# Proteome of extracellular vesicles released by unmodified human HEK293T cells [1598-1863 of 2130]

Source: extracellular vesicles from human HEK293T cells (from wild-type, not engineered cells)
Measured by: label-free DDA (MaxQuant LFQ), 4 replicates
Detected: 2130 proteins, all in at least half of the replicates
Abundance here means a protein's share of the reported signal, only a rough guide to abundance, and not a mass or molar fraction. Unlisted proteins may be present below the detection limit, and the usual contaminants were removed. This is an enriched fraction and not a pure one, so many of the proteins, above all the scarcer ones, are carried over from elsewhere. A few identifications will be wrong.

1598. HERC1 Probable E3 ubiquitin-protein ligase HERC1 [Q15751] [21 ppm, known location: membrane and cytoplasm]
1599. CALCOCO2 Calcium-binding and coiled-coil domain-containing protein 2 [Q13137] [21 ppm, known location: cytoplasm and perinuclear region]
1600. MRC2 C-type mannose receptor 2 [Q9UBG0] [21 ppm, known location: membrane]
1601. TM7SF3 Transmembrane 7 superfamily member 3 [Q9NS93] [21 ppm, known location: cell membrane]
1602. USP5 Ubiquitin carboxyl-terminal hydrolase 5 [P45974] [21 ppm, known location: cytoplasm and stress granule]
1603. VAPA Vesicle-associated membrane protein-associated protein A [Q9P0L0] [21 ppm, known location: endoplasmic reticulum and cell membrane]
1604. BCAM Basal cell adhesion molecule [P50895] [21 ppm, known location: cell membrane]
1605. GAPVD1 GTPase-activating protein and VPS9 domain-containing protein 1 [Q14C86] [21 ppm, known location: membrane and endosome]
1606. RBX1 E3 ubiquitin-protein ligase RBX1 [P62877] [20 ppm, known location: cytoplasm and nucleus]
1607. SNRPA1 U2 small nuclear ribonucleoprotein A' [P09661] [20 ppm, known location: nucleus]
1608. PSME4 Proteasome activator complex subunit 4 [Q14997] [20 ppm, known location: cytoplasm and cytosol]
1609. WRNIP1 ATPase WRNIP1 [Q96S55] [20 ppm, known location: nucleus and cytoplasm]
1610. LRP2 Low-density lipoprotein receptor-related protein 2 [P98164] [20 ppm, known location: apical cell membrane and endosome lumen]
1611. ADGRL3 Adhesion G protein-coupled receptor L3 [Q9HAR2] [20 ppm, known location: cell membrane and postsynaptic cell membrane]
1612. SET Protein SET [Q01105] [20 ppm, known location: cytoplasm and cytosol]
1613. DBN1 Drebrin [Q16643] [20 ppm, known location: cytoplasm and cell projection]
1614. FABP5 Fatty acid-binding protein 5 [Q01469] [20 ppm, known location: cytoplasm and nucleus]
1615. PTPN13 Tyrosine-protein phosphatase non-receptor type 13 [Q12923] [20 ppm, known location: cytoplasm and cytoskeleton]
1616. PHKG2 Phosphorylase b kinase gamma catalytic chain, liver/testis isoform [P15735] [20 ppm]
1617. PHKA2 Phosphorylase b kinase regulatory subunit alpha, liver isoform [P46019] [20 ppm, known location: cell membrane]
1618. RFC5 Replication factor C subunit 5 [P40937] [20 ppm, known location: nucleus]
1619. STK10 Serine/threonine-protein kinase 10 [O94804] [20 ppm, known location: cell membrane]
1620. CTBP2 C-terminal-binding protein 2 [P56545] [20 ppm, known location: nucleus and synapse]
1621. ELAC2 Zinc phosphodiesterase ELAC protein 2 [Q9BQ52] [20 ppm, known location: mitochondrion and nucleus]
1622. LRP6 Low-density lipoprotein receptor-related protein 6 [O75581] [20 ppm, known location: cell membrane and endoplasmic reticulum]
1623. LAMTOR5 Ragulator complex protein LAMTOR5 [O43504] [20 ppm, known location: lysosome and cytoplasm]
1624. KIF11 Kinesin-like protein KIF11 [P52732] [20 ppm, known location: cytoplasm and cytoskeleton]
1625. DDX41 Probable ATP-dependent RNA helicase DDX41 [Q9UJV9] [20 ppm, known location: nucleus and cytoplasm]
1626. PC Pyruvate carboxylase, mitochondrial [P11498] [20 ppm, known location: mitochondrion]
1627. RSPRY1 RING finger and SPRY domain-containing protein 1 [Q96DX4] [20 ppm, known location: secreted]
1628. ATP6V1E1 V-type proton ATPase subunit E 1 [P36543] [19 ppm, known location: apical cell membrane and cytoplasmic vesicle]
1629. EXOC8 Exocyst complex component 8 [Q8IYI6] [19 ppm, known location: cytoplasm and perinuclear region]
1630. TNFRSF10D Tumor necrosis factor receptor superfamily member 10D [Q9UBN6] [19 ppm, known location: membrane]
1631. SMURF1 E3 ubiquitin-protein ligase SMURF1 [Q9HCE7] [19 ppm, known location: cytoplasm and cell membrane]
1632. NRP2 Neuropilin-2 [O60462] [19 ppm, known location: membrane and secreted]
1633. PNP Purine nucleoside phosphorylase [P00491] [19 ppm, known location: cytoplasm]
1634. TBC1D10A TBC1 domain family member 10A [Q9BXI6] [19 ppm, known location: cell projection and microvillus]
1635. MFAP3/MFAP3L Microfibril-associated glycoprotein 3 [P55082] [19 ppm, known location: cell membrane]
1636. BAIAP2 BAR/IMD domain-containing adapter protein 2 [Q9UQB8] [19 ppm, known location: cytoplasm and membrane]
1637. SURF6 Surfeit locus protein 6 [O75683] [19 ppm, known location: nucleus and nucleoplasm]
1638. NOS1AP Carboxyl-terminal PDZ ligand of neuronal nitric oxide synthase protein [O75052] [19 ppm, known location: cell projection and filopodium]
1639. PPP6R3 Serine/threonine-protein phosphatase 6 regulatory subunit 3 [Q5H9R7] [19 ppm, known location: cytoplasm and nucleus]
1640. STX2 Syntaxin-2 [P32856] [19 ppm, known location: membrane]
1641. RRP12 RRP12-like protein [Q5JTH9] [19 ppm, known location: nucleus and nucleolus]
1642. RPTOR Regulatory-associated protein of mTOR [Q8N122] [19 ppm, known location: lysosome and cytoplasm]
1643. TYK2 Non-receptor tyrosine-protein kinase TYK2 [P29597] [19 ppm]
1644. SNAP29 Synaptosomal-associated protein 29 [O95721] [19 ppm, known location: cytoplasm and Golgi]
1645. SLC7A6 Y+L amino acid transporter 2 [Q92536] [19 ppm, known location: cell membrane]
1646. RAB2B Ras-related protein Rab-2B [Q8WUD1] [19 ppm, known location: cell membrane and endoplasmic reticulum]
1647. SLK STE20-like serine/threonine-protein kinase [Q9H2G2] [19 ppm, known location: cytoplasm]
1648. MTA1 Metastasis-associated protein MTA1 [Q13330] [19 ppm, known location: nucleus and cytoplasm]
1649. RAB4A Ras-related protein Rab-4A [P20338] [19 ppm, known location: membrane and cytoplasm]
1650. ZNF598 E3 ubiquitin-protein ligase ZNF598 [Q86UK7] [19 ppm, known location: cytoplasm and cytosol]
1651. PACC1 Proton-activated chloride channel [Q9H813] [19 ppm, known location: cell membrane]
1652. EMD Emerin [P50402] [19 ppm, known location: nucleus]
1653. CD58 Lymphocyte function-associated antigen 3 [P19256] [18 ppm, known location: cell membrane]
1654. NUMA1 Nuclear mitotic apparatus protein 1 [Q14980] [18 ppm, known location: nucleus and nucleoplasm]
1655. TLE3 Transducin-like enhancer protein 3 [Q04726] [18 ppm, known location: nucleus]
1656. PIP4K2C Phosphatidylinositol 5-phosphate 4-kinase type-2 gamma [Q8TBX8] [18 ppm, known location: endoplasmic reticulum and cytoplasm]
1657. ULBP2/RAET1G/RAET1L UL16-binding protein 2 [Q9BZM5] [18 ppm, known location: cell membrane and endoplasmic reticulum]
1658. ANLN Anillin [Q9NQW6] [18 ppm, known location: nucleus and cytoplasm]
1659. NOTCH3 Neurogenic locus notch homolog protein 3 [Q9UM47] [18 ppm, known location: cell membrane and nucleus]
1660. SON Protein SON [P18583] [18 ppm, known location: nucleus]
1661. SBDS Ribosome maturation protein SBDS [Q9Y3A5] [18 ppm, known location: cytoplasm and nucleus]
1662. CAPN5 Calpain-5 [O15484] [18 ppm]
1663. WASF1 Actin-binding protein WASF1 [Q92558] [18 ppm, known location: cytoplasm and cytoskeleton]
1664. POLR3E DNA-directed RNA polymerase III subunit RPC5 [Q9NVU0] [18 ppm, known location: nucleus]
1665. EXOC1 Exocyst complex component 1 [Q9NV70] [18 ppm, known location: midbody and midbody ring]
1666. MPP7 MAGUK p55 subfamily member 7 [Q5T2T1] [18 ppm, known location: membrane and lateral cell membrane]
1667. EIF5 Eukaryotic translation initiation factor 5 [P55010] [18 ppm, known location: cytoplasm]
1668. BAX Apoptosis regulator BAX [Q07812] [18 ppm, known location: mitochondrion and cytoplasm]
1669. ATP6V1G1 V-type proton ATPase subunit G 1 [O75348] [18 ppm, known location: apical cell membrane]
1670. COPS2 COP9 signalosome complex subunit 2 [P61201] [18 ppm, known location: cytoplasm and nucleus]
1671. MASP1/C1S Mannan-binding lectin serine protease 1 [P48740] [18 ppm, known location: secreted]
1672. PCDH10 Protocadherin-10 [Q9P2E7] [18 ppm, known location: cell membrane]
1673. MTREX Exosome RNA helicase MTR4 [P42285] [18 ppm, known location: nucleus and nucleoplasm]
1674. TUBB1 Tubulin beta-1 chain [Q9H4B7] [18 ppm, known location: cytoplasm and cytoskeleton]
1675. AASDHPPT L-aminoadipate-semialdehyde dehydrogenase-phosphopantetheinyl transferase [Q9NRN7] [18 ppm, known location: cytoplasm and cytosol]
1676. HTATSF1 17S U2 SnRNP complex component HTATSF1 [O43719] [18 ppm, known location: nucleus and chromosome]
1677. IPO4 Importin-4 [Q8TEX9] [18 ppm, known location: cytoplasm and nucleus]
1678. DTNA Dystrobrevin alpha [Q9Y4J8] [18 ppm, known location: cytoplasm and synapse]
1679. CTPS2 CTP synthase 2 [Q9NRF8] [18 ppm]
1680. HYCC1 Hyccin [Q9BYI3] [18 ppm, known location: cytoplasm and cytosol]
1681. PRPSAP2 Phosphoribosyl pyrophosphate synthase-associated protein 2 [O60256] [18 ppm]
1682. SPNS1 Protein spinster homolog 1 [Q9H2V7] [17 ppm, known location: lysosome and mitochondrion]
1683. PDXK Pyridoxal kinase [O00764] [17 ppm, known location: cytoplasm and cytosol]
1684. B3GAT3 Galactosylgalactosylxylosylprotein 3-beta-glucuronosyltransferase 3 [O94766] [17 ppm, known location: Golgi]
1685. TRMT1L tRNA (guanine(27)-N(2))-dimethyltransferase [Q7Z2T5] [17 ppm, known location: nucleus and nucleolus]
1686. CAPNS1 Calpain small subunit 1 [P04632] [17 ppm, known location: cytoplasm and cell membrane]
1687. UEVLD Ubiquitin-conjugating enzyme E2 variant 3 [Q8IX04] [17 ppm]
1688. LRATD2 Protein LRATD2 [Q96KN1] [17 ppm]
1689. SLC16A10 Monocarboxylate transporter 10 [Q8TF71] [17 ppm, known location: cell membrane and basolateral cell membrane]
1690. KIF1A Kinesin-like protein KIF1A [Q12756] [17 ppm, known location: cytoplasm and cytoskeleton]
1691. UBE3C Ubiquitin-protein ligase E3C [Q15386] [17 ppm]
1692. ANKRD28 Serine/threonine-protein phosphatase 6 regulatory ankyrin repeat subunit A [O15084] [17 ppm, known location: nucleus and nucleoplasm]
1693. WDR48 WD repeat-containing protein 48 [Q8TAF3] [17 ppm, known location: nucleus and cytoplasm]
1694. EIF4B Eukaryotic translation initiation factor 4B [P23588] [17 ppm]
1695. MMP11 Stromelysin-3 [P24347] [17 ppm, known location: secreted and extracellular space]
1696. EXOC2 Exocyst complex component 2 [Q96KP1] [17 ppm, known location: midbody and midbody ring]
1697. VPS11 Vacuolar protein sorting-associated protein 11 homolog [Q9H270] [17 ppm, known location: endosome and late endosome membrane]
1698. SERPINF1 Pigment epithelium-derived factor [P36955] [17 ppm, known location: secreted and melanosome]
1699. POLD2 DNA polymerase delta subunit 2 [P49005] [17 ppm, known location: nucleus]
1700. OGA Protein O-GlcNAcase [O60502] [17 ppm, known location: nucleus and cytoplasm]
1701. SRP9 Signal recognition particle 9 kDa protein [P49458] [16 ppm, known location: cytoplasm]
1702. EDF1 Endothelial differentiation-related factor 1 [O60869] [16 ppm, known location: cytoplasm and nucleus]
1703. DCBLD1 Discoidin, CUB and LCCL domain-containing protein 1 [Q8N8Z6] [16 ppm, known location: membrane]
1704. ITGB3 Integrin beta-3 [P05106] [16 ppm, known location: cell membrane and cell projection]
1705. COG7 Conserved oligomeric Golgi complex subunit 7 [P83436] [16 ppm, known location: Golgi]
1706. CHTOP Chromatin target of PRMT1 protein [Q9Y3Y2] [16 ppm, known location: nucleus and nucleolus]
1707. PICALM Phosphatidylinositol-binding clathrin assembly protein [Q13492] [16 ppm, known location: cell membrane and membrane]
1708. SMURF2 E3 ubiquitin-protein ligase SMURF2 [Q9HAU4] [16 ppm, known location: nucleus and cytoplasm]
1709. ATR Serine/threonine-protein kinase ATR [Q13535] [16 ppm, known location: nucleus and chromosome]
1710. WWP2 NEDD4-like E3 ubiquitin-protein ligase WWP2 [O00308] [16 ppm, known location: nucleus]
1711. ESYT2 Extended synaptotagmin-2 [A0FGR8] [16 ppm, known location: cell membrane and endoplasmic reticulum]
1712. CDC23 Cell division cycle protein 23 homolog [Q9UJX2] [16 ppm]
1713. METAP1 Methionine aminopeptidase 1 [P53582] [16 ppm, known location: cytoplasm]
1714. DNAAF5 Dynein axonemal assembly factor 5 [Q86Y56] [16 ppm, known location: cytoplasm and dynein axonemal particle]
1715. RPP30 Ribonuclease P protein subunit p30 [P78346] [16 ppm, known location: nucleus and nucleolus]
1716. MID1 E3 ubiquitin-protein ligase Midline-1 [O15344] [16 ppm, known location: cytoplasm and cytoskeleton]
1717. PCDH7 Protocadherin-7 [O60245] [16 ppm, known location: cell membrane]
1718. PLCD3 1-phosphatidylinositol 4,5-bisphosphate phosphodiesterase delta-3 [Q8N3E9] [16 ppm, known location: membrane and cytoplasm]
1719. LRSAM1 E3 ubiquitin-protein ligase LRSAM1 [Q6UWE0] [16 ppm, known location: cytoplasm]
1720. SLC11A2 Natural resistance-associated macrophage protein 2 [P49281] [16 ppm, known location: early endosome membrane and apical cell membrane]
1721. MACF1 Microtubule actin crosslinking factor 1 [H3BPE1] [16 ppm]
1722. CDK11B Cyclin-dependent kinase 11B [P21127] [16 ppm, known location: cytoplasm and nucleus]
1723. THSD4 Thrombospondin type-1 domain-containing protein 4 [Q6ZMP0] [16 ppm, known location: secreted and extracellular space]
1724. SLC26A2 Sulfate transporter [P50443] [16 ppm, known location: cell membrane and apical cell membrane]
1725. SMARCD2 SWI/SNF-related matrix-associated actin-dependent regulator of chromatin subfamily D member 2 [Q92925] [16 ppm, known location: nucleus]
1726. CDC42BPB Serine/threonine-protein kinase MRCK beta [Q9Y5S2] [16 ppm, known location: cytoplasm and cell membrane]
1727. NEURL4 Neuralized-like protein 4 [Q96JN8] [16 ppm, known location: cytoplasm and cytoskeleton]
1728. SLC29A2 Equilibrative nucleoside transporter 2 [Q14542] [16 ppm, known location: apical cell membrane and basolateral cell membrane]
1729. TNPO3 Transportin-3 [Q9Y5L0] [16 ppm, known location: nucleus and cytoplasm]
1730. ELP2 Elongator complex protein 2 [Q6IA86] [15 ppm, known location: cytoplasm and nucleus]
1731. BRK1 Protein BRICK1 [Q8WUW1] [15 ppm, known location: cytoplasm and cytoskeleton]
1732. FEN1 Flap endonuclease 1 [P39748] [15 ppm, known location: nucleus and nucleolus]
1733. CAT Catalase [P04040] [15 ppm, known location: peroxisome]
1734. HNRNPAB Heterogeneous nuclear ribonucleoprotein A/B [Q99729] [15 ppm, known location: nucleus and cytoplasm]
1735. POLR2H DNA-directed RNA polymerases I, II, and III subunit RPABC3 [P52434] [15 ppm, known location: nucleus and nucleolus]
1736. SEPTIN8 Septin-8 [Q92599] [15 ppm, known location: cytoplasm and cytoskeleton]
1737. HYAL2 Hyaluronidase-2 [Q12891] [15 ppm, known location: cell membrane]
1738. SPTLC1 Serine palmitoyltransferase 1 [O15269] [15 ppm, known location: endoplasmic reticulum]
1739. CNOT10 CCR4-NOT transcription complex subunit 10 [Q9H9A5] [15 ppm, known location: cytoplasm and nucleus]
1740. MTAP S-methyl-5'-thioadenosine phosphorylase [Q13126] [15 ppm, known location: cytoplasm and nucleus]
1741. ABCB6 ATP-binding cassette sub-family B member 6 [Q9NP58] [15 ppm, known location: cell membrane and mitochondrion]
1742. TMPO Lamina-associated polypeptide 2, isoform alpha [P42166] [15 ppm, known location: nucleus and chromosome]
1743. ACP1 Low molecular weight phosphotyrosine protein phosphatase [P24666] [15 ppm, known location: cytoplasm]
1744. WLS Protein wntless homolog [Q5T9L3] [15 ppm, known location: Golgi and cytoplasmic vesicle membrane]
1745. DAAM1 Disheveled-associated activator of morphogenesis 1 [Q9Y4D1] [15 ppm, known location: cytoplasm and cytoskeleton]
1746. QRICH1 Transcriptional regulator QRICH1 [Q2TAL8] [15 ppm, known location: nucleus and cytoplasm]
1747. AP2S1 AP-2 complex subunit sigma [P53680] [15 ppm, known location: cell membrane and membrane]
1748. RFC2 Replication factor C subunit 2 [P35250] [15 ppm, known location: nucleus]
1749. NSDHL Sterol-4-alpha-carboxylate 3-dehydrogenase, decarboxylating [Q15738] [15 ppm, known location: endoplasmic reticulum and lipid droplet]
1750. CYB5R3 NADH-cytochrome b5 reductase 3 [P00387] [15 ppm, known location: endoplasmic reticulum and mitochondrion]
1751. DHRS7 Dehydrogenase/reductase SDR family member 7 [Q9Y394] [15 ppm, known location: endoplasmic reticulum]
1752. ZYX Zyxin [Q15942] [15 ppm, known location: cytoplasm and cytoskeleton]
1753. STRN Striatin [O43815] [15 ppm, known location: cytoplasm and membrane]
1754. HMGN1 Non-histone chromosomal protein HMG-14 [P05114] [15 ppm, known location: nucleus and cytoplasm]
1755. MAEA E3 ubiquitin-protein transferase MAEA [Q7L5Y9] [15 ppm, known location: cytoplasm and nucleus]
1756. F2R Proteinase-activated receptor 1 [P25116] [15 ppm, known location: cell membrane]
1757. PLOD2 Procollagen-lysine,2-oxoglutarate 5-dioxygenase 2 [O00469] [15 ppm, known location: rough endoplasmic reticulum membrane]
1758. DGCR2 Integral membrane protein DGCR2/IDD [P98153] [15 ppm, known location: membrane]
1759. BMPR2 Bone morphogenetic protein receptor type-2 [Q13873] [15 ppm, known location: cell membrane]
1760. CHSY1 Chondroitin sulfate synthase 1 [Q86X52] [15 ppm, known location: Golgi and secreted]
1761. ACAN Aggrecan core protein [P16112] [15 ppm, known location: secreted and extracellular space]
1762. SMARCC2 SWI/SNF complex subunit SMARCC2 [Q8TAQ2] [14 ppm, known location: nucleus]
1763. SGTA Small glutamine-rich tetratricopeptide repeat-containing protein alpha [O43765] [14 ppm, known location: cytoplasm and nucleus]
1764. SQSTM1 Sequestosome-1 [Q13501] [14 ppm, known location: cytoplasmic vesicle and autophagosome]
1765. TRIM33 E3 ubiquitin-protein ligase TRIM33 [Q9UPN9] [14 ppm, known location: nucleus]
1766. ADSS2 Adenylosuccinate synthetase isozyme 2 [P30520] [14 ppm, known location: cytoplasm and mitochondrion]
1767. CHPF Chondroitin sulfate synthase 2 [Q8IZ52] [14 ppm, known location: Golgi and cytoplasm]
1768. OSBPL11 Oxysterol-binding protein-related protein 11 [Q9BXB4] [14 ppm, known location: late endosome membrane and Golgi]
1769. SLC31A1 High affinity copper uptake protein 1 [O15431] [14 ppm, known location: cell membrane and early endosome membrane]
1770. NUMB Protein numb homolog [P49757] [14 ppm, known location: cell membrane and endosome membrane]
1771. DLD Dihydrolipoyl dehydrogenase, mitochondrial [P09622] [14 ppm, known location: mitochondrion and nucleus]
1772. DHX30 ATP-dependent RNA helicase DHX30 [Q7L2E3] [14 ppm, known location: cytoplasm and mitochondrion]
1773. COASY Bifunctional coenzyme A synthase [Q13057] [14 ppm, known location: cytoplasm and mitochondrion]
1774. PCCB Propionyl-CoA carboxylase beta chain, mitochondrial [P05166] [14 ppm, known location: mitochondrion]
1775. VEGFA Vascular endothelial growth factor A, long form [P15692] [14 ppm, known location: cytoplasm and nucleus]
1776. TJP1 Tight junction protein 1 [Q07157] [14 ppm, known location: cell membrane and cell junction]
1777. HDLBP Vigilin [Q00341] [14 ppm, known location: cytoplasm and nucleus]
1778. ADAR Double-stranded RNA-specific adenosine deaminase [P55265] [14 ppm, known location: cytoplasm and nucleus]
1779. SRP14 Signal recognition particle 14 kDa protein [P37108] [14 ppm, known location: cytoplasm]
1780. SSB Lupus La protein [P05455] [14 ppm, known location: nucleus]
1781. CXCR4 C-X-C chemokine receptor type 4 [P61073] [14 ppm, known location: cell membrane and cell junction]
1782. TCOF1 Treacle protein [Q13428] [14 ppm, known location: nucleus and nucleolus]
1783. STX16 Syntaxin-16 [O14662] [14 ppm, known location: Golgi and cytoplasm]
1784. SMARCE1 SWI/SNF-related matrix-associated actin-dependent regulator of chromatin subfamily E member 1 [Q969G3] [14 ppm, known location: nucleus]
1785. PTBP1 Polypyrimidine tract-binding protein 1 [P26599] [14 ppm, known location: nucleus]
1786. HMGB1/HMGB1P1 High mobility group protein B1 [P09429] [14 ppm, known location: nucleus and chromosome]
1787. KDM1A Lysine-specific histone demethylase 1A [O60341] [14 ppm, known location: nucleus and chromosome]
1788. NASP Nuclear autoantigenic sperm protein [P49321] [14 ppm, known location: cytoplasm and nucleus]
1789. NCAPG Condensin complex subunit 3 [Q9BPX3] [14 ppm, known location: nucleus and cytoplasm]
1790. RBMX RNA-binding motif protein, X chromosome [P38159] [13 ppm, known location: nucleus]
1791. COPS6 COP9 signalosome complex subunit 6 [Q7L5N1] [13 ppm, known location: nucleus and cytoplasm]
1792. ZFPL1 Zinc finger protein-like 1 [O95159] [13 ppm, known location: Golgi]
1793. RANGAP1 Ran GTPase-activating protein 1 [P46060] [13 ppm, known location: cytoplasm and nucleus]
1794. TVP23C/TVP23B Golgi apparatus membrane protein TVP23 homolog C [Q96ET8] [13 ppm, known location: membrane]
1795. BAG6 Large proline-rich protein BAG6 [P46379] [13 ppm, known location: cytoplasm and cytosol]
1796. CNOT1 CCR4-NOT transcription complex subunit 1 [A5YKK6] [13 ppm, known location: cytoplasm and p-body]
1797. TRMT1 tRNA (guanine(26)-N(2))-dimethyltransferase [Q9NXH9] [13 ppm, known location: mitochondrion and nucleus]
1798. PCM1 Pericentriolar material 1 protein [Q15154] [13 ppm, known location: cytoplasm and cytoskeleton]
1799. DOCK1 Dedicator of cytokinesis protein 1 [Q14185] [13 ppm, known location: cytoplasm and membrane]
1800. MYADM Myeloid-associated differentiation marker [Q96S97] [13 ppm, known location: membrane]
1801. NTMT1 N-terminal Xaa-Pro-Lys N-methyltransferase 1 [Q9BV86] [13 ppm, known location: nucleus]
1802. HNRNPH3 Heterogeneous nuclear ribonucleoprotein H3 [P31942] [13 ppm, known location: nucleus]
1803. OGT UDP-N-acetylglucosamine--peptide N-acetylglucosaminyltransferase 110 kDa subunit [O15294] [13 ppm, known location: nucleus and cytoplasm]
1804. BMPR1A Bone morphogenetic protein receptor type-1A [P36894] [13 ppm, known location: cell membrane and cell surface]
1805. HARS1 Histidine--tRNA ligase, cytoplasmic [P12081] [13 ppm, known location: cytoplasm]
1806. APPL1 DCC-interacting protein 13-alpha [Q9UKG1] [13 ppm, known location: early endosome membrane and nucleus]
1807. XPR1 Solute carrier family 53 member 1 [Q9UBH6] [13 ppm, known location: cell membrane]
1808. GNB1L Guanine nucleotide-binding protein subunit beta-like protein 1 [Q9BYB4] [13 ppm, known location: cytoplasm and nucleus]
1809. JPT2 Jupiter microtubule associated homolog 2 [Q9H910] [13 ppm, known location: cytoplasm and nucleus]
1810. ATL3 Atlastin-3 [Q6DD88] [13 ppm, known location: endoplasmic reticulum]
1811. FAM98B Protein FAM98B [Q52LJ0] [13 ppm, known location: nucleus and cytoplasm]
1812. TMED5 Transmembrane emp24 domain-containing protein 5 [Q9Y3A6] [13 ppm, known location: endoplasmic reticulum and Golgi]
1813. CNNM4 Metal transporter CNNM4 [Q6P4Q7] [13 ppm, known location: cell membrane]
1814. DARS2 Aspartate--tRNA ligase, mitochondrial [Q6PI48] [12 ppm, known location: mitochondrion]
1815. ERICH5 Glutamate-rich protein 5 [Q6P6B1] [12 ppm]
1816. BNIP3 BCL2/adenovirus E1B 19 kDa protein-interacting protein 3 [Q12983] [12 ppm, known location: mitochondrion]
1817. USO1 General vesicular transport factor p115 [O60763] [12 ppm, known location: cytoplasm and cytosol]
1818. MGAT5 Alpha-1,6-mannosylglycoprotein 6-beta-N-acetylglucosaminyltransferase A [Q09328] [12 ppm, known location: Golgi and secreted]
1819. EIF4EBP1 Eukaryotic translation initiation factor 4E-binding protein 1 [Q13541] [12 ppm, known location: cytoplasm and nucleus]
1820. F2RL1 Proteinase-activated receptor 2 [P55085] [12 ppm, known location: cell membrane]
1821. SAP18 Histone deacetylase complex subunit SAP18 [O00422] [12 ppm, known location: nucleus and cytoplasm]
1822. EXOSC4 Exosome complex component RRP41 [Q9NPD3] [12 ppm, known location: cytoplasm and nucleus]
1823. USP11 Ubiquitin carboxyl-terminal hydrolase 11 [P51784] [12 ppm, known location: nucleus and cytoplasm]
1824. DFFA DNA fragmentation factor subunit alpha [O00273] [12 ppm, known location: cytoplasm]
1825. TELO2 Telomere length regulation protein TEL2 homolog [Q9Y4R8] [12 ppm, known location: cytoplasm and membrane]
1826. CCNY Cyclin-Y [Q8ND76] [12 ppm, known location: cell membrane and nucleus]
1827. DTYMK Thymidylate kinase [P23919] [12 ppm]
1828. ARL6IP4 ADP-ribosylation factor-like protein 6-interacting protein 4 [Q66PJ3] [12 ppm, known location: nucleus and nucleolus]
1829. AP3B1 AP-3 complex subunit beta-1 [O00203] [12 ppm, known location: cytoplasmic vesicle and clathrin-coated vesicle membrane]
1830. PRPF31 U4/U6 small nuclear ribonucleoprotein Prp31 [Q8WWY3] [12 ppm, known location: nucleus and cajal body]
1831. TAOK2 Serine/threonine-protein kinase TAO2 [Q9UL54] [12 ppm, known location: cytoplasmic vesicle membrane and cytoplasm]
1832. BCL2L12 Bcl-2-like protein 12 [Q9HB09] [12 ppm]
1833. GPATCH8 G patch domain-containing protein 8 [Q9UKJ3] [12 ppm]
1834. USP47 Ubiquitin carboxyl-terminal hydrolase 47 [Q96K76] [12 ppm, known location: cytoplasm]
1835. GOT1 Aspartate aminotransferase, cytoplasmic [P17174] [12 ppm, known location: cytoplasm]
1836. ADD1 Alpha-adducin [P35611] [12 ppm, known location: cytoplasm and cytoskeleton]
1837. PLSCR1 Phospholipid scramblase 1 [O15162] [12 ppm, known location: cell membrane and nucleus]
1838. C11orf52 Uncharacterized protein C11orf52 [Q96A22] [12 ppm]
1839. AURKA Aurora kinase A [O14965] [12 ppm, known location: cytoplasm and cytoskeleton]
1840. P4HB Protein disulfide-isomerase [P07237] [12 ppm, known location: endoplasmic reticulum and melanosome]
1841. USP6NL USP6 N-terminal-like protein [Q92738] [12 ppm, known location: Golgi and cytoplasmic vesicle]
1842. RPS6KA1 Ribosomal protein S6 kinase alpha-1 [Q15418] [12 ppm, known location: nucleus and cytoplasm]
1843. LMBRD2 G-protein coupled receptor-associated protein LMBRD2 [Q68DH5] [12 ppm, known location: cell membrane]
1844. TES Testin [Q9UGI8] [11 ppm, known location: cytoplasm and cell junction]
1845. SRRM2 Serine/arginine repetitive matrix protein 2 [Q9UQ35] [11 ppm, known location: nucleus]
1846. PSMD9 26S proteasome non-ATPase regulatory subunit 9 [O00233] [11 ppm]
1847. EXOSC6 Exosome complex component MTR3 [Q5RKV6] [11 ppm, known location: cytoplasm and nucleus]
1848. HMGN2 Non-histone chromosomal protein HMG-17 [P05204] [11 ppm, known location: nucleus and cytoplasm]
1849. ARL13B ADP-ribosylation factor-like protein 13B [Q3SXY8] [11 ppm, known location: cell projection and cilium membrane]
1850. GTF3C4 General transcription factor 3C polypeptide 4 [Q9UKN8] [11 ppm, known location: nucleus]
1851. TIMP1 Metalloproteinase inhibitor 1 [P01033] [11 ppm, known location: secreted]
1852. QTRT2 Queuine tRNA-ribosyltransferase accessory subunit 2 [Q9H974] [11 ppm, known location: cytoplasm and mitochondrion]
1853. EIF2B3 Translation initiation factor eIF2B subunit gamma [Q9NR50] [11 ppm, known location: cytoplasm and cytosol]
1854. NKRF NF-kappa-B-repressing factor [O15226] [11 ppm, known location: nucleus and nucleolus]
1855. RRAGA/RRAGB Ras-related GTP-binding protein A [Q7L523] [11 ppm, known location: cytoplasm and nucleus]
1856. GCA Grancalcin [P28676] [11 ppm, known location: cytoplasm and cytoplasmic granule membrane]
1857. PDAP1 28 kDa heat- and acid-stable phosphoprotein [Q13442] [11 ppm]
1858. RAB12 Ras-related protein Rab-12 [Q6IQ22] [11 ppm, known location: recycling endosome membrane and lysosome]
1859. ASIC1 Acid-sensing ion channel 1 [P78348] [11 ppm, known location: cell membrane and postsynaptic cell membrane]
1860. ARVCF Splicing regulator ARVCF [O00192] [11 ppm, known location: cell junction and adherens junction]
1861. PRKACA cAMP-dependent protein kinase catalytic subunit alpha [P17612] [11 ppm, known location: cytoplasm and cell membrane]
1862. HECTD4 Probable E3 ubiquitin-protein ligase HECTD4 [Q9Y4D8] [11 ppm, known location: membrane]
1863. PPP5C Serine/threonine-protein phosphatase 5 [P53041] [11 ppm, known location: nucleus and cytoplasm]